== Plasma metabolites of traditionally living Hadza hunter-gatherers in Tanzania (untargeted LC-MS, positive ion mode) ==

Blood plasma was collected from Hadza adults in northern Tanzania who live as traditional hunter-gatherers on a diet of wild foods. The work is part of a survey of people from Ethiopia, Tanzania and Botswana with varied diets, which relates plasma metabolites to diet, ancestry and cardiometabolic traits. Positive ion mode favours amino acids, carnitines and choline-containing lipids.

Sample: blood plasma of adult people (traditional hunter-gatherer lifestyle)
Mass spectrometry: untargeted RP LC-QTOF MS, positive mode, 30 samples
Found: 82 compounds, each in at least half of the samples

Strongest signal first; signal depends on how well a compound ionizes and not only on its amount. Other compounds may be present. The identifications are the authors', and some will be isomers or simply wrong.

Rank	Compound
1	Isoleucine
2	Leucine
3	LPC 16:0
4	Tryptophan
5	Tyrosine
6	5-Aminopentanoic acid
7	Valine
8	1-Methylxanthine
9	Pyridoxal
10	Methionine
11	Hippuric acid
12	SM 18:1;O2/24:0
13	Glucose
14	Serotonin
15	Uric acid
16	Kynurenine
17	Pipecolic acid
18	CAR 18:1 (tentative)
19	PC 16:0_18:0
20	CAR 16:0
21	Glycochenodeoxycholic acid
22	3-Hydroxybenzaldehyde
23	Cholesterol
24	LPC 20:0
25	CAR 10:0 (tentative)
26	CAR 3:0 (tentative)
27	Acetylcarnitine
28	Glutarylcarnitine (tentative)
29	CAR 18:2 (tentative)
30	CAR 18:0 (tentative)
31	LPE 18:0
32	Citric acid
33	Octanoylcarnitine (tentative)
34	Isovalerylcarnitine (tentative)
35	MG 18:1
36	Isobutyrylcarnitine (tentative)
37	CAR 12:0
38	Decenoylcarnitine (tentative)
39	Butyrylcarnitine (tentative)
40	CAR 12:1 (tentative)
41	trans-3'-Hydroxycotinine
42	Elaidic acid
43	gamma-Linolenic acid
44	alpha-Linolenic acid
45	Acetaminophen
46	CAR 14:0 (tentative)
47	CAR 16:1 (tentative)
48	Creatinine
49	Hexanoylcarnitine (tentative)
50	Homogentisic acid
51	3-Methoxytyrosine
52	Glycerophosphocholine
53	CAR 14:2 (tentative)
54	Carnitine
55	alpha-Tocopherol
56	5'-Methylthioadenosine
57	5-Hydroxytryptophan
58	Lysine
59	Choline
60	Oleic acid
61	CAR 14:1 (tentative)
62	Creatine
63	Sphingosine
64	Pantothenic acid
65	Sphinganine
66	Eicosenoylcarnitine (tentative)
67	CAR 20:3 (tentative)
68	1-Methyladenosine
69	Uridine
70	Phenylalanine
71	CAR 20:0 (tentative)
72	Ornithine
73	Glycocholic acid
74	Threonine
75	4-Quinolinecarboxylic acid
76	Pyridoxamine
77	CAR 12:0;O (tentative)
78	Arginine
79	Cystathionine
80	CAR 8:1 (tentative)
81	MG 14:0
82	Spermidine

Leucine, isoleucine and tryptophan rank near the top alongside lysophosphatidylcholine 16:0, and a long series of acylcarnitines from short to long chains is detected. Leucine and isoleucine are isomers and may not be fully resolved. The nicotine metabolite trans-3'-hydroxycotinine and the analgesic acetaminophen are both detected, which points to tobacco and medicine exposure.